Sema7a (Semaphorin-7A) in Rattus norvegicus

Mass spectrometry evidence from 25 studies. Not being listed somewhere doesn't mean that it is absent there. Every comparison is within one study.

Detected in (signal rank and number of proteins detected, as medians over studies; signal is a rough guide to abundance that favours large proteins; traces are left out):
cerebrospinal fluid  #180 of 730 (2 studies, 79 to 280)
urine  #420 of 1900 (1 study)
cerebellar white matter  #1500 of 4900 (1 study)
cerebellum molecular layer  #1700 of 5100 (1 study)
frontal cortex  #1900 of 5800 (2 studies, 1600 to 2200)
medial prefrontal cortex  #1700 of 4500 (1 study)
trigeminal ganglion  #2100 of 4800 (1 study)
hippocampus  #2100 of 4800 (7 studies, 1800 to 3400)
neocortex  #1900 of 3300 (1 study)
left ventricle  #2400 of 5400 (1 study)
brain  #2300 of 3900 (3 studies, 2200 to 3700)
cerebral cortex  #2600 of 3900 (1 study)
spinal cord  #3700 of 6700 (2 studies, 2600 to 4700)
heart  #3700 of 6500 (2 studies, 3500 to 4000)
right ventricle  #3500 of 5300 (1 study)

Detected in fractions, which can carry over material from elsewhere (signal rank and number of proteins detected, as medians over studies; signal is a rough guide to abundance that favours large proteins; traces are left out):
cortical neurons, cell surface  #110 of 830 (1 study)
frontal cortex, synaptosomes  #1400 of 6700 (1 study)

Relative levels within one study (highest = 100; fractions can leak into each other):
left ventricle 100, right ventricle 26, right atrium 14, left atrium 11

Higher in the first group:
3 h after oleic acid vs before treatment, in lung tissue of rats: 1.7x (n=3)
cryoapplication spinal cord injury site vs intact (15 h), in spinal cord of adult Sprague-Dawley rats: 1.7x (n=2)

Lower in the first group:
Tbx18 transduction vs GFP transduction, in neonatal rat ventricular myocytes in culture: 2.3x (n=5)

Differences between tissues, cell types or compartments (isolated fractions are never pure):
left atrium vs left ventricle, in heart tissue of rats: 7.9x lower (n=3)